## Homo sapiens GGT7 (Glutathione hydrolase 7) [Q9UJ14]

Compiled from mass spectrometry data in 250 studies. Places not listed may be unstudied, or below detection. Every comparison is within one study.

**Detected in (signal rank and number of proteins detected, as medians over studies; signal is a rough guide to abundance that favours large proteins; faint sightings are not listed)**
  CA1 region of hippocampus [#1100 of 5300 (1 study)]
  TT cells [#1700 of 8100 (1 study)]
  temporal cortex [#1400 of 4800 (2 studies, 1300 to 1500)]
  perirhinal cortex [#1600 of 4900 (1 study)]
  premotor cortex [#1400 of 3700 (1 study)]
  SaOS-2 cells [#1900 of 7000 (1 study)]
  pheochromocytoma cells [#1400 of 3600 (1 study)]
  cerebral cortex [#1800 of 5500 (5 studies, 700 to 2600)]
  iPSC-derived cortical neurons [#1600 of 4600 (1 study)]
  entorhinal cortex [#1700 of 4800 (1 study)]
  prefrontal cortex [#2300 of 8500 (1 study)]
  cerebrospinal fluid [#1000 of 1600 (2 studies, 980 to 1100)]
  cerebellum [#1600 of 3700 (5 studies, 1200 to 2400)]
  frontal cortex [#1700 of 3900 (4 studies, 820 to 3900)]
  KCNR cells [#2500 of 8700 (1 study)]
  hippocampal graft (Homo sapiens with Mus musculus) [#2400 of 7600 (1 study)]
  COR-L24 cells [#2500 of 8500 (1 study)]
  hippocampus [#2000 of 4800 (3 studies, 1800 to 3200)]
  temporal artery [#2000 of 4200 (1 study)]
  germinal vesicle oocytes [#2400 of 6000 (1 study)]
  white matter [#2500 of 6900 (1 study)]
  cortical organoids [#2300 of 5500 (2 studies, 2100 to 2500)]
  1411H cells [#1400 of 2100 (1 study)]
  MAST109 cells [#2900 of 8700 (1 study)]
  cultured adipocytes [#2400 of 6000 (1 study)]
  induced neurons [#2800 of 7600 (3 studies, 1400 to 3200)]
  temporal lobe [#2000 of 3800 (1 study)]
  Mast97 cells [#3000 of 8700 (1 study)]
  MRC-5 cells [#2500 of 5900 (1 study)]
  KYSE-270 cells [#2900 of 8300 (1 study)]
  brain [#2200 of 4700 (5 studies, 1100 to 2900)]
  HEK293A cells [#2100 of 4400 (1 study)]
  olfactory mucosa [#1900 of 3300 (1 study)]
  occipital cortex [#2000 of 3800 (1 study)]
  hCMEC/D3 cells [#1800 of 3200 (1 study)]
  occipital artery [#2100 of 4200 (1 study)]
  iPSC-derived astrocytes [#2700 of 6800 (4 studies, 600 to 4200)]
  fibroblasts [#3000 of 7600 (1 study)]
  mesangial cells [#2800 of 6800 (1 study)]
  RCC4 cells [#2700 of 6300 (1 study)]
  pancreatic cancer cells [#2200 of 4000 (1 study)]
  valve interstitial cells [#3000 of 7600 (1 study)]
  MRC-5 cells (Homo sapiens with Simian adenovirus Y25 with Severe acute respiratory syndrome coronavirus 2) [#2700 of 5900 (1 study)]
  parietal cortex [#2100 of 3700 (1 study)]
  Panc 10.05 cells [#2600 of 5500 (1 study)]
  iPSC-derived neural cells [#3200 of 8300 (1 study)]
  sensorimotor cortex [#2000 of 3200 (1 study)]
  middle temporal gyrus [#2000 of 3200 (1 study)]
  dermal fibroblasts [#2700 of 5700 (2 studies, 1400 to 4100)]
  Merkel cell carcinoma xenograft tumor (Homo sapiens with Mus musculus) [#3800 of 11000 (1 study)]
  pancreatic islets [#2500 of 4700 (3 studies, 2500 to 3100)]
  iPSC-derived neurons [#3100 of 6900 (3 studies, 2200 to 3600)]
  glioblastoma [#3400 of 8300 (2 studies, 3300 to 3500)]
  astrocytes (Homo sapiens with Human immunodeficiency virus 1 with Severe acute respiratory syndrome coronavirus 2) [#2800 of 5600 (1 study)]
  motor cortex [#2100 of 3000 (1 study)]
  proximal tubular epithelial cells [#3000 of 6400 (1 study)]
  astrocytes (Homo sapiens with Severe acute respiratory syndrome coronavirus 2) [#2900 of 5600 (1 study)]
  MDA-MB-468 cells [#4000 of 11000 (1 study)]
  Purkinje cells [#2300 of 3400 (1 study)]
  SK-MEL-28 cells [#4200 of 11000 (1 study)]
  lung [#3800 of 8800 (1 study)]
  bone marrow mesenchymal stem cells [#2600 of 4000 (1 study)]
  skin tumor [#3300 of 6500 (1 study)]
  pericytes (Homo sapiens with Severe acute respiratory syndrome coronavirus 2) [#3300 of 6500 (1 study)]
  hepatic stellate cells [#3300 of 6400 (1 study)]
  diffuse intrinsic pontine glioma cells [#2600 of 4100 (1 study)]
  BT-549 cells [#3500 of 7200 (2 studies, 3100 to 4000)]
  pericytes (Homo sapiens with Human immunodeficiency virus 1 with Severe acute respiratory syndrome coronavirus 2) [#3300 of 6500 (1 study)]
  astrocytes [#3100 of 5600 (1 study)]
  hepatocytes [#3000 of 5100 (1 study)]
  N/TERT-1 keratinocytes [#3500 of 6900 (1 study)]
  telencephalic organoids [#3200 of 5900 (1 study)]
  Capan-2 cells [#3000 of 4900 (1 study)]
  NCI-H660 cells [#4200 of 9500 (1 study)]
  cerebral organoids [#3500 of 6500 (6 studies, 2600 to 4400)]
  mammary xenograft tumor (Homo sapiens with Mus musculus) [#3900 of 8100 (1 study)]
  stem cell-derived cerebral organoids [#3300 of 5600 (1 study)]
  pericytes [#3500 of 6500 (1 study)]
  liver [#3700 of 7000 (3 studies, 780 to 5000)]
  iPSC-derived neuronal cells [#3800 of 7600 (1 study)]
  iPSC-derived cardiomyocytes [#4100 of 8500 (2 studies, 3200 to 5000)]
  iPSC-derived midbrain dopaminergic neurons [#3700 of 6800 (2 studies, 2700 to 4700)]
  induced hepatocytes [#3400 of 5900 (1 study)]
  exocrine pancreas [#3400 of 5800 (2 studies, 3200 to 3700)]
  embryonic stem cells [#4100 of 8300 (2 studies, 3900 to 4300)]
  Hs 578T cells [#3500 of 5800 (1 study)]
  intestinal organoid monolayers (Homo sapiens with microbial community) [#3700 of 6300 (1 study)]
  HFF-1 cells (Homo sapiens with Human betaherpesvirus 5) [#3300 of 5100 (1 study)]
  SK-N-BE(2)-C cells [#3200 of 4700 (1 study)]
  cholangiocytes [#4100 of 7500 (1 study)]
  articular chondrocytes [#4000 of 7200 (1 study)]
  NCI-H2030 cells [#3600 of 5600 (2 studies, 2900 to 4200)]
  jejunal enteroids [#3900 of 6700 (1 study)]
  prostate cancer organoids [#4000 of 7100 (1 study)]
  pancreas [#3800 of 6200 (3 studies, 1500 to 4000)]
  iPSC-derived dopaminergic neurons [#4500 of 8800 (1 study)]
  synovial fibroblasts [#3700 of 6000 (1 study)]
  glioma stem cells [#4500 of 8500 (2 studies, 3700 to 5200)]
  mesenchymal stem cells [#4000 of 6800 (1 study)]
  SK-BR-3 cells [#3600 of 5600 (1 study)]
  HEK293T cells [#4300 of 7600 (6 studies, 1900 to 6600)]
  K562 cells [#4400 of 7700 (3 studies, 4000 to 4700)]
  colorectal cancer organoids [#4000 of 6400 (1 study)]
  ARPE-19 cells [#4600 of 8300 (1 study)]
  cancer-associated fibroblasts [#4200 of 6700 (2 studies, 3900 to 4400)]
  Huh7 cells (Homo sapiens with MERS coronavirus) [#4200 of 6900 (1 study)]
  CD4+ T cells [#4500 of 7700 (1 study)]
  NB1 cells [#4700 of 8300 (2 studies, 3900 to 5600)]
  prostate cancer cells [#5100 of 9600 (1 study)]
  thoracic aorta [#4300 of 6800 (1 study)]
  exocrine pancreas parenchyma [#4000 of 5900 (1 study)]
  U-87 MG cells [#4600 of 7900 (2 studies, 4500 to 4800)]
  22Rv1 cells [#4500 of 7300 (1 study)]
  induced pluripotent stem cells [#4600 of 7700 (5 studies, 3200 to 5900)]
  OVCAR-8 cells [#4300 of 6600 (1 study)]
  OVCAR-3 cells [#4900 of 8700 (2 studies, 4400 to 5400)]
  A375 cells [#4400 of 6900 (4 studies, 1500 to 6300)]
  HEK293 cells [#4600 of 7400 (14 studies, middle half 4200 to 4900)]
  kidney tubular epithelial cells [#5100 of 9200 (1 study)]
  BT-474 cells [#4700 of 7700 (2 studies, 3500 to 5900)]
  NCI-H929 cells [#5000 of 8500 (1 study)]
  D283 Med cells [#5300 of 9600 (1 study)]
  melanoma cells [#4700 of 7400 (1 study)]
  SK-MEL-2 cells [#4400 of 6600 (1 study)]
  SH-SY5Y cells [#5200 of 8700 (7 studies, 3100 to 6500)]
  Huh7 cells [#5200 of 8700 (4 studies, 4300 to 5700)]
  293T cells (Homo sapiens with Severe acute respiratory syndrome coronavirus 2) [#4900 of 7600 (1 study)]
  Flp-In T-REx 293 cells [#5100 of 8300 (1 study)]
  SU.86.86 cells [#5000 of 7900 (1 study)]
  pancreatic neuroendocrine neoplasm [#4700 of 7000 (1 study)]
  synovial membrane [#4700 of 7000 (1 study)]
  IMR-90 cells [#4900 of 7500 (1 study)]
  Huh7 cells (Homo sapiens with Severe acute respiratory syndrome coronavirus 2) [#4900 of 7600 (1 study)]
  QBI-293 cells [#4700 of 7000 (1 study)]
  T-REx-293 cells [#5400 of 8900 (1 study)]
  iPSC-derived cardiac cells [#4700 of 6800 (1 study)]
  GSC456 glioblastoma stem cells [#4800 of 7000 (1 study)]
  293T cells [#5000 of 7600 (1 study)]
  hESC-derived organoids [#4900 of 7200 (1 study)]
  Ewing sarcoma cells [#4900 of 7300 (1 study)]
  medulloblastoma [#5300 of 8200 (1 study)]
  LS1034 cells [#5200 of 7900 (1 study)]
  medulloblastoma tumor [#5300 of 8300 (1 study)]
  U2OS cells [#5300 of 8000 (5 studies, 2900 to 5800)]
  HepG2 cells [#5100 of 7300 (4 studies, 2500 to 5700)]
  SK-N-BE(2) cells [#5200 of 7600 (1 study)]
  colon organoids [#5200 of 7500 (1 study)]
  JJN-3 cells [#5600 of 8400 (1 study)]
  PSN1 cells [#5900 of 8900 (1 study)]
  lentoid bodies [#5900 of 8700 (1 study)]
  1321N1 cells [#6800 of 11000 (1 study)]
  embryoid bodies [#6600 of 9500 (1 study)]

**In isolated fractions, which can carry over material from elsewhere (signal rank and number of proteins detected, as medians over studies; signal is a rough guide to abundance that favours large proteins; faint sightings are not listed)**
  angular gyrus, sarkosyl-insoluble fraction [#1000 of 7500 (1 study)]
  hippocampus, RIPA buffer extract [#980 of 4200 (1 study)]
  HEK293T cells, REEP5-positive ER membrane vesicles [#1000 of 3700 (1 study)]
  cerebral cortex, synaptoneurosomes [#1400 of 5400 (1 study)]

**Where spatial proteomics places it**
  endoplasmic reticulum [U2OS cells, HEK293 cells, A549 cells]

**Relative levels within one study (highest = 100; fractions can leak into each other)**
  central nervous system cancer cell lines 100, soft tissue cancer cell lines 74, biliary tract cancer cell lines 68, bone cancer cell lines 64, down to haematopoietic and lymphoid cancer cell lines 18
  HCC1569 cells 100, HCC70 cells 40, BT-549 cells 37, HCC1937 cells 31, down to MCF7 cells 23
  MDA-MB-453 cells 100, BT-549 cells 79, HCC1599 cells 75, MDA-MB-468 cells 57, down to HCC2157 cells 46
  hepatic stellate cells 100, hepatocytes 90, liver sinusoidal endothelial cells 21, Kupffer cells 4
  SK-MEL-3 cells 100, SK-MEL-1 cells 57, SH-4 cells 45, RPMI-7951 cells 37, down to G-361 cells 20
  A3 cells 100, KARPAS-45 cells 71, DND-41 cells 56, HPB-ALL cells 53, down to Kasumi-9 cells 10
  TT cells 100, COR-L24 cells 57, KYSE-270 cells 44, SU.86.86 cells 10
  Panc 10.05 cells 100, SW1990 cells 9, HPAC cells 4, PANC-1 cells 1
  fractions of HEK293T cells: REEP5-positive ER membrane vesicles 100, microsomes 14, whole 7

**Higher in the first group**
  human 1BR3-hTERT immortalized fibroblasts | 6 Gy irradiation (48 h) vs untreated, in PBRM1 knockout cells | 1.7× (n=2)
  human 22Rv1 prostate cancer cells vs human RWPE-1 benign prostate epithelial cells | 22Rv1 prostate cancer cells vs benign RWPE-1 cells, both in MEM | quantified only in 22Rv1 (n=3)
  human A673 Ewing sarcoma cells with doxycycline-inducible EWSR1-FLI1 shRNA | doxycycline-induced EWSR1-FLI1 knockdown vs untreated | 2.1× (n=3)
  extracellular vesicles isolated from human amniotic fluid | term vs second trimester gestation | 1.8× (n=6)
  10-week cortical organoids differentiated from human induced pluripotent stem cells vs human induced pluripotent stem cells (UCLiOO017-A-1 line) | cortical organoids (IDMA medium) vs undifferentiated iPSCs | 5.2× (n=3)
  10-week cortical organoids differentiated from human induced pluripotent stem cells vs human induced pluripotent stem cells (UCLiOO017-A-1 line) | cortical organoids (BrainPhys medium) vs undifferentiated iPSCs | 4.7× (n=3)
  human neural stem cells differentiated in culture for 14 days vs human neural stem cells in culture | 14 days of differentiation (PBS) vs undifferentiated | 1.6× (n=3)
  laser-microdissected epithelial cells from human fallopian tube lesions and high-grade serous carcinoma | STIL vs FOXJ1-negative epithelium | 1.5× (n=8)
  laser-microdissected epithelial cells from human fallopian tube lesions and high-grade serous carcinoma | invasive carcinoma vs FOXJ1-negative epithelium | 1.8× (n=6)
  human FreeStyle 293-F (HEK293) suspension cells | AAV5 triple transfection (72 h) vs mock transfection | 2.7× (n=3)
  human HEK293T cells | chronic heat stress 39 °C for 4 days vs 37 °C, wild type | 1.7× (n=3)
  human HEK293T cells | chronic heat stress 39 °C for 4 days vs 37 °C, Hsp90α knockout | 2.3× (n=3)
  human HEK293T cells | chronic heat stress 39 °C for 4 days vs 37 °C, Hsp90β knockout | 2.1× (n=3)
  proliferative early-passage human IMR90 lung fibroblasts | Inflachromene (5 days) vs untreated | 1.5× (n=3)
  proliferative early-passage human IMR90 lung fibroblasts | serum starvation (0.01% FBS, 1 day) vs complete medium | 2.8× (n=3)
  human hiPSC-derived Ngn2-induced neurons vs human hiPSCs | Ngn2-induced neurons (18 days) vs hiPSCs | 15× (n=2)
  H9 human embryonic stem cells differentiating into induced neurons by NGN2 induction | day 2 vs day 0 of neuronal differentiation | 2.1× (n=2)
  H9 human embryonic stem cells differentiating into induced neurons by NGN2 induction | day 4 vs day 0 of neuronal differentiation | 1.8× (n=2)
  H9 human embryonic stem cells differentiating into induced neurons by NGN2 induction | day 6 vs day 0 of neuronal differentiation | 2× (n=2)
  H9 human embryonic stem cells differentiating into induced neurons by NGN2 induction | day 8 vs day 0 of neuronal differentiation | 2.3× (n=2); this study has 3 more such comparisons
  human iPSC-derived cells carrying doxycycline-inducible NGN2, cultured feeder-free | day 7 of neuronal induction vs undifferentiated iPSCs | 4.6× (n=3)
  human iPSC-derived cells carrying doxycycline-inducible NGN2, cultured feeder-free | day 14 of neuronal induction vs undifferentiated iPSCs | 6.2× (n=3)
  human induced pluripotent stem cells differentiated into keratinocytes in culture | day 17 of differentiation vs day 0 | 1.8× (n=5)
  human KOLF2.1J iPSCs differentiated into neurons in culture | day 10 of neuronal differentiation vs undifferentiated iPSCs | 2.1× (n=5)
  human KOLF2.1J iPSCs differentiated into neurons in culture | day 14 of neuronal differentiation vs undifferentiated iPSCs | 3.1× (n=5)
  human KOLF2.1J iPSCs differentiated into neurons in culture | day 21 of neuronal differentiation vs undifferentiated iPSCs | 3.4× (n=5)
  human KOLF2.1J iPSCs differentiated into neurons in culture | day 28 of neuronal differentiation vs undifferentiated iPSCs | 2.7× (n=5)
  human NGN3-inducible iPSC-derived neurons (NGN3m line) differentiated in culture | day 5 vs day 3 of doxycycline-induced NGN3 differentiation | quantified only in Day 5 (n=3)
  human Ff-I01 iPSCs differentiated into hepatocyte-like cells in 2D culture | day 7 of differentiation vs day 0 iPSCs | 1.8× (n=3)
  human Ff-I01 iPSCs differentiated into hepatocyte-like cells in 2D culture | day 9 of differentiation vs day 0 iPSCs | 2.7× (n=3)
  human Ff-I01 iPSCs differentiated into hepatocyte-like cells in 2D culture | day 11 of differentiation vs day 0 iPSCs | 2.2× (n=3)
  human LNCaP prostate cancer cells vs human RWPE-1 benign prostate epithelial cells | LNCaP prostate cancer cells vs benign RWPE-1 cells, both in MEM | quantified only in LNCaP (n=3)
  human LNCaP cells | compound T (48 h) vs DMSO | 1.6× (n=3)
  human MCF10A cells | TGF-β1 (10 days) vs untreated | 1.5× (n=2)
  human MCF7 breast cancer cells | STARD7 shRNA knockdown vs control shRNA | 2.5× (n=3)
  human MCF7 breast cancer cells | long-term estrogen-deprived (LTED) cells in their own estrogen-free medium vs parental cells in normal medium | 2.2× (n=3)
  human MCF7 breast cancer cells | long-term estrogen deprivation vs parental regular medium | 3× (n=3)
  human pancreatic ductal adenocarcinoma cells | sotorasib plus JWJ-01-306 vs sotorasib alone (5 days) | 1.6× (n=3)
  human ReNcell neural stem cells differentiated into neurons | day 3 vs day 0 of neuronal induction, 2D culture | 1.6× (n=2)
  human ReNcell neural stem cells differentiated into neurons | day 8 vs day 0 of neuronal induction, 2D culture | 1.4× (n=2)
  human ReNcell neural stem cells differentiated into neurons | day 18 vs day 0 of neuronal induction, 2D culture | 1.5× (n=2)
  human RPE1 cells arrested in G1 with palbociclib | palbociclib 6 days vs 2 days | 1.6× (n=3)
  human RPE1 cells arrested in G1 with palbociclib | palbociclib alone (enlarged) vs palbociclib plus Torin1 for 6 days | 1.6× (n=3)
  human SH-SY5Y neuroblastoma cells | differentiated vs undifferentiated, wild type | 1.8× (n=3)
  human SH-SY5Y neuroblastoma cells | retinoic acid in 10% FBS for 6 days vs undifferentiated | 3.2× (n=3)
  human SH-SY5Y neuroblastoma cells | differentiation for 10 days vs undifferentiated, wild type | 1.8× (n=3)
  human SU-DHL-6 diffuse large B cell lymphoma cells | DOT1L inhibitor plus EZH2 inhibitor vs DMSO | 1.8× (n=4)
  human SW620 colorectal adenocarcinoma cells vs human SW480 colorectal adenocarcinoma cells | SW620 vs SW480 cells | 1.5× (n=3)
  human U251 glioblastoma cells under continuous temozolomide treatment | temozolomide for 6 days vs untreated | 1.5× (n=5)
  tissue-engineered human veins | reconditioning with whole blood vs decellularized | 1.7× (n=15)
  human WI-38 fibroblast cells | aging vs control | 1.9×

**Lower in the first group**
  BRAF-inhibitor-resistant human A375R melanoma cells selected with PLX4032 vs human A375 melanoma cells | BRAF-inhibitor-resistant A375R vs parental A375, both DMSO-treated | 1.6× (n=4)
  surgically resected breast tissue from patients with triple-negative breast cancer | triple-negative breast tumor vs matched adjacent non-tumor tissue | 2.3× (n=9)
  human Caco-2 cells | TNFa-mix vs untreated | 1.6× (n=6)
  embryoid bodies differentiated from human HS980 embryonic stem cells vs human HS980 embryonic stem cells | embryoid body differentiation vs undifferentiated stem cells | 1.4× (n=3)
  human HT-1080 fibrosarcoma cells | elesclomol with CuCl2 vs vehicle (DMSO) | 1.4× (n=3)
  human induced pluripotent stem cells differentiated into keratinocytes in culture | passage 0 vs day 17 of differentiation | 1.6× (n=5)
  liver tissue from patients with hepatocellular carcinoma | hepatocellular carcinoma tumor vs adjacent non-tumor tissue | 1.7× (n=124)
  membrane proteins from human lung adenocarcinoma cell lines | CL1-5 cell line vs CL1-0 cell line | 7.1× (n=3)
  human MCF7 breast cancer cells | tamoxifen-resistant (TAMR) vs parental, both serum-starved and unstimulated | quantified only in parental 0 min (n=3)
  formalin-fixed paraffin-embedded pancreas tissue from people | acinar cell carcinoma vs normal | 2.3× (n=9)
  formalin-fixed paraffin-embedded pancreas tissue from people | pancreatoblastoma vs normal | 2.1× (n=9)
  in vitro differentiated human SGBS adipocytes | rosiglitazone vs DMSO (8 days) | 1.8× (n=3)
  human U-2 OS osteosarcoma cells | 32 °C vs 37 °C in non-silencing control cells | 1.9× (n=4)
  human U-2 OS osteosarcoma cells | 32 °C vs 37 °C in CPSF6 knockdown cells | 2.1× (n=4)

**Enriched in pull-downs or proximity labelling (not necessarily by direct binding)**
  streptavidin pull-downs of biotinylated proteins from human cells expressing TurboID constructs | TurboID-KCNK3 pull-down vs YFP or empty-vector control | quantified only in TurboID-KCNK3 (n=4)
  anti-EZH2 pull-downs from human DIPG007 diffuse midline glioma cells vs anti-IgG control pull-downs from human DIPG007 diffuse midline glioma cells | EZH2 pull-down vs IgG control | quantified only in EZH2 IP (n=3)
  BirA*-FLAG bait BioID streptavidin pull-downs from human Flp-In T-REx 293 cells | Kir2.1 Δ314-315 mutant BioID vs transmembrane control BioID | 3.1× (n=3)
  Strep-Tactin pull-downs from human HEK293 Jump-In cells expressing Strep-HA tagged bait | SLC6A8 wild-type pull-down vs GFP alone | quantified only in SLC6A8 WT (n=2)
  GFP-Trap pull-downs from human HEK293 cells overexpressing EGFP-tagged constructs | EGFP-MAST1 truncation mast27 pull-down vs EGFP alone | quantified only in MAST1 trunc 27 (n=3)
  GFP-Trap pull-downs from human HEK293 cells overexpressing EGFP-tagged constructs | EGFP-MAST1 truncation mast116 pull-down vs EGFP alone | quantified only in MAST1 trunc 116 (n=3)
  GFP-Trap pull-downs from human HEK293 cells overexpressing EGFP-tagged constructs | EGFP-MAST1 truncation mast168 pull-down vs EGFP alone | quantified only in MAST1 trunc 168 (n=3)
  streptavidin pull-downs of biotinylated proteins from human HEK293T cells transiently expressing APEX2 fusion proteins | GPER1-APEX2 proximity labelling vs APEX2-NES control | 2.4× (n=3)
  streptavidin pull-downs from ER membrane fractions of human HEK293T cells treated with oleic acid | TurboID-TMEM120A vs TurboID-NES | 25× (n=3)
  streptavidin pull-downs of newly synthesized extracellular matrix proteins from human NCI-H358 lung carcinoma cell tumoroids | Ac4GalNAz-labelled pull-down vs vehicle (DMSO) pull-down | quantified only in tumoroid Ac4GalNAz (n=4)
  streptavidin pull-downs from human cells with doxycycline-induced NRAS Q61R expression after 14 days of senescence induction | 673A-MA probe pull-down vs DMSO no-probe control | quantified only in 673A-MA probe (n=4)
  biotin-azide Neutravidin pull-downs of photo-crosslinked probe-labelled proteins from human SJSA-1 cells | OP-1 probe (10 µM) vs null probe (20 µM) | quantified only in OP-1 probe (n=4)

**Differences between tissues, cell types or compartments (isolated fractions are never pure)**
  Homo sapiens CD4+ T cells | membrane/organelle fraction vs cytosol, resting cells | 3.7× higher (n=3)
  cortical brain tissue of healthy adult humans | isolated cerebral vessels vs bulk cortical tissue | 3.8× lower (n=4)
  Homo sapiens | liver sinusoidal endothelial cells vs hepatocytes | 4.2× lower (n=3)

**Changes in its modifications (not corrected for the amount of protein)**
  S72 phosphorylation (Q9UJ14): human BT-474 cells | 10% serum (10 min) vs untreated | 1.6× higher (n=4)
  S72 phosphorylation (Q9UJ14): human ML-1 cells | 10% serum (10 min) vs untreated | 2.6× higher (n=4)
  S72 phosphorylation (Q9UJ14): human OVCAR5 ovarian cancer cells | cisplatin for 24 h vs untreated, V5-CT45 cells | 1.7× lower (n=4)
  S72 phosphorylation (Q9UJ14): human RPE-1 retinal pigment epithelial cells | DYRK1A(WT)-SFB overexpression vs parental | 1.7× higher (n=4)
  S72 phosphorylation (Q9UJ14): human RPE-1 retinal pigment epithelial cells | kinase-dead DYRK1A(K188R)-SFB vs wild-type DYRK1A-SFB overexpression | 1.6× lower (n=4)
  S83 phosphorylation (Q9UJ14): human cardiac myocytes (HCM) in culture | 10% serum (10 min) vs untreated | 4.6× lower (n=4)
  S83 phosphorylation (Q9UJ14): human ML-1 cells | 10% serum (10 min) vs untreated | 4.5× lower (n=4)
  S83 phosphorylation (Q9UJ14): human pancreatic ductal adenocarcinoma cells | copanlisib plus subasumstat (24 h) vs vehicle control (24 h) | 2× higher (n=3)
  S83 phosphorylation (Q9UJ14): human pluripotent stem cells differentiating into cerebral organoids | 4 days vs 0 min of differentiation | 1.4× lower (n=4)
  S83 phosphorylation (Q9UJ14): human pluripotent stem cells differentiating into cerebral organoids | 8 days vs 0 min of differentiation | 1.4× lower (n=4)